KIF5C Kinesin-like protein in Macaca fascicularis [A0A2K5WNY7]

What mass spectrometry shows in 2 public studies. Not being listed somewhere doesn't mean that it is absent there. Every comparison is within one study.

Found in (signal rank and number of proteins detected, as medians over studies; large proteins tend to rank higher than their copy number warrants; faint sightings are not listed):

  spinal cord; rank 260 of 5200 (1 study)
  cerebral cortex; rank 300 of 5300 (1 study)

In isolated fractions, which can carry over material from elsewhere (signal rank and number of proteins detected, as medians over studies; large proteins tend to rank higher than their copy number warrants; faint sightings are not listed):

  cerebral cortex, synaptosomes; rank 710 of 7900 (1 study)